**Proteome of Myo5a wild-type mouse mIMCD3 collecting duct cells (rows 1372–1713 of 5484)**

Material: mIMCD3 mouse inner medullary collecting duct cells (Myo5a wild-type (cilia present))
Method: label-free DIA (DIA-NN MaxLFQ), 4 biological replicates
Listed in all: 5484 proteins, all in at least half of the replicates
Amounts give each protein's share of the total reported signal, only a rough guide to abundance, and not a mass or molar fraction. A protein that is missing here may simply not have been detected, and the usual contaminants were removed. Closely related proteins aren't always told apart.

rank	symbol	share (ppm)
1372	Ddx27	100
1373	Maoa	100
1374	Nop16	100
1375	Ogt	100
1376	Cops3	100
1377	Sh3gl1	100
1378	Prkca	100
1379	Cep55	100
1380	Cops2	100
1381	Vat1	100
1382	Dnajc10	100
1383	Cpsf4	100
1384	Cast	100
1385	Cnbp	100
1386	Cnot1	100
1387	Arf1	100
1388	Pin1	100
1389	Jup	100
1390	Prps1	100
1391	Nhlrc2	100
1392	Pdcd10	99
1393	Strn	99
1394	Vps36	99
1395	Echdc1	99
1396	Ddx3y	99
1397	Arl2	99
1398	Pelo	99
1399	Ilkap	99
1400	Acadsb	99
1401	Znf326	99
1402	Lama5	99
1403	Ndufs8	99
1404	Commd2	99
1405	Mpst	98
1406	Cog6	98
1407	Pelp1	98
1408	Ylpm1	98
1409	Eea1	98
1410	Mrps22	98
1411	Zc3h14	98
1412	Ap3b1	98
1413	Ewsr1	98
1414	Ubxn1	98
1415	Creld2	97
1416	Dnajc8	97
1417	Atad1	97
1418	Polr2e	97
1419	Poglut2	97
1420	Mov10	97
1421	RTRAF	97
1422	Eif1ax	97
1423	Eif2s2	97
1424	Rps23	96
1425	Nup85	96
1426	Fam162a	96
1427	Nup160	96
1428	Epb41l5	96
1429	Alad	96
1430	Cavin1	96
1431	Nae1	96
1432	Stxbp2	96
1433	Dock7	96
1434	Abi1	96
1435	Itgav	96
1436	Diablo	96
1437	Agps	95
1438	Dnajb1	95
1439	Chmp1a	95
1440	Napa	95
1441	Papss1	95
1442	Pym1	95
1443	Gtf2a2	95
1444	Flot1	95
1445	Ablim1	95
1446	Ddx41	95
1447	Gcdh	95
1448	Snw1	95
1449	Mcu	95
1450	Dcakd	95
1451	Otud4	95
1452	Rpap3	94
1453	Ostf1	94
1454	Cnpy4	94
1455	Pecr	94
1456	Stn1	93
1457	Efemp2	93
1458	Atp2a2	93
1459	Prpf31	93
1460	Ppp1r7	93
1461	Rhot1	93
1462	Nans	93
1463	Eif2a	93
1464	Nop58	92
1465	Timm50	92
1466	Pole3	92
1467	Atad2	92
1468	Acad8	92
1469	Nxf1	92
1470	Lypla2	92
1471	Ociad1	92
1472	Idh1	92
1473	Sqstm1	92
1474	Glb1	92
1475	Wdr12	92
1476	Atxn10	92
1477	Rbm47	92
1478	Gga1	92
1479	Cpd	91
1480	Mmtag2	91
1481	Mrps34	91
1482	Ndufv2	91
1483	Dctn5	91
1484	Ubap2	91
1485	Metap2	91
1486	Wbp11	91
1487	Rock2	91
1488	Epha2	91
1489	Hsd17b8	90
1490	Ncoa5	90
1491	Ubxn7	90
1492	Ash2l	90
1493	Nln	90
1494	Anxa6	90
1495	Snx12	90
1496	Rrbp1	90
1497	Ppp6c	90
1498	Arl8b	89
1499	Ddx20	89
1500	Hnrnph2	89
1501	Srp68	89
1502	Chaf1b	89
1503	Mrto4	89
1504	Acsl4	89
1505	Wars1	89
1506	Qdpr	88
1507	Dnm3	88
1508	Prrc2a	88
1509	Nfkb2	88
1510	Wdr74	88
1511	Snap23	88
1512	Abcd3	88
1513	Smarce1	88
1514	Pdlim1	88
1515	Plaa	88
1516	Gstz1	88
1517	Slc2a1	88
1518	Sh3bgrl3	88
1519	Ctsl	88
1520	Igfbp7	88
1521	Grwd1	88
1522	Nckap1	87
1523	Pls3	87
1524	Pmvk	87
1525	Ttc1	87
1526	Mrpl58	87
1527	Spag7	87
1528	Dtymk	87
1529	Snrnp40	87
1530	Mtdh	87
1531	Ecpas	87
1532	Spryd4	87
1533	Pofut2	87
1534	Gyg1	87
1535	Ethe1	87
1536	Pitrm1	87
1537	Xrn2	87
1538	Slirp	86
1539	Lactb2	86
1540	Tomm34	86
1541	Arl3	86
1542	Fkbp1a	86
1543	Poldip2	86
1544	Polr1c	86
1545	Cldn3	86
1546	Cul7	86
1547	Ncbp1	86
1548	Gnl3	86
1549	Ccdc124	86
1550	Specc1	86
1551	Exosc4	86
1552	Ldhb	85
1553	Ppp4r3a	85
1554	Ndufa10	85
1555	Rab21	85
1556	Heatr3	85
1557	Eny2	85
1558	Sdr39u1	85
1559	Drg2	85
1560	Nadk2	85
1561	Adgrl2	85
1562	Eif3m	85
1563	Hspb6	85
1564	Bcl2l13	84
1565	Arhgap1	84
1566	Thumpd1	84
1567	Ptpn23	84
1568	Jpt2	84
1569	Abhd11	84
1570	Sec23ip	84
1571	Noc2l	84
1572	Cpt2	84
1573	Wdr3	84
1574	Lsg1	84
1575	Luc7l	84
1576	Agfg1	84
1577	Ubqln4	83
1578	Srsf10	83
1579	Gtpbp4	83
1580	Prkar2a	83
1581	Gfpt1	83
1582	Snx6	83
1583	Wdr82	83
1584	Bles03	83
1585	Oga	83
1586	Bcl2l1	83
1587	Nup214	83
1588	Wdr77	83
1589	Ap1m1	83
1590	Capza2	83
1591	Pes1	83
1592	Uqcc2	83
1593	Ndufs6	83
1594	Glrx5	83
1595	Mvd	83
1596	Plekha2	83
1597	Ahsa2	82
1598	Myadm	82
1599	Ppm1b	82
1600	Ctr9	82
1601	Lig3	82
1602	Mrps23	82
1603	Scfd1	82
1604	Bckdha	82
1605	Cpne1	82
1606	Phactr4	82
1607	Dab2	82
1608	Smndc1	82
1609	Sf1	82
1610	Timm10	82
1611	Naxd	82
1612	Pold2	82
1613	Cbr2	81
1614	Ddx54	81
1615	Trappc3	81
1616	Skic8	81
1617	Apeh	81
1618	Ppp1r12c	81
1619	Pwp1	81
1620	Frg1	81
1621	Mrpl45	81
1622	Nup54	81
1623	Carhsp1	81
1624	Mrpl47	81
1625	Iws1	81
1626	Mrps24	81
1627	Nnt	81
1628	Ilk	80
1629	Pola2	80
1630	Dctpp1	80
1631	Crot	80
1632	Lxn	80
1633	Akr1a1	80
1634	Tmlhe	80
1635	Dap3	80
1636	Ndufa8	80
1637	Stub1	80
1638	Isyna1	80
1639	Bop1	80
1640	Nt5c2	80
1641	Cdk4	80
1642	Neu1	80
1643	Aldh4a1	80
1644	Ppme1	80
1645	Hat1	80
1646	Nisch	80
1647	Ift56	80
1648	Zc3hav1	79
1649	Tbc1d15	79
1650	Top2a	79
1651	Idi1	79
1652	Sfxn3	79
1653	Adk	79
1654	Mrpl39	79
1655	Cluh	79
1656	Rap2b	79
1657	Osbpl3	79
1658	Mrpl24	79
1659	Coa3	79
1660	Ap2a1	79
1661	Naa25	78
1662	Emc1	78
1663	Blvrb	78
1664	Cdc16	78
1665	Snrnp27	78
1666	Top1	78
1667	Pold1	78
1668	Dlg1	78
1669	Polr1d	77
1670	Txndc17	77
1671	Rad23a	77
1672	Stk24	77
1673	Capn1	77
1674	Ube3a	77
1675	Git1	77
1676	Tra2b	77
1677	Stk11ip	77
1678	Cops8	77
1679	Gmppb	77
1680	Rps6ka1	77
1681	Afap1l2	77
1682	Hypk	77
1683	Chordc1	77
1684	Spr	77
1685	Pus7	77
1686	Nek7	77
1687	Nup88	77
1688	Smarcd2	77
1689	Bpnt2	76
1690	Mrpl46	76
1691	Pfdn6	76
1692	Rnaset2a/Rnaset2b	76
1693	Sltm	76
1694	Pitpnb	76
1695	Slc25a11	76
1696	Rab11fip5	76
1697	Prrc2c	76
1698	Rnmt	76
1699	Pdcd6	76
1700	Nat10	76
1701	Prkaa1	76
1702	Rae1	76
1703	Bin1	75
1704	Sart1	75
1705	Pc	75
1706	L1cam	75
1707	Yars2	75
1708	Txlna	75
1709	Nol6	75
1710	Mrpl37	75
1711	Cacybp	75
1712	Tbcd	75
1713	Eed	75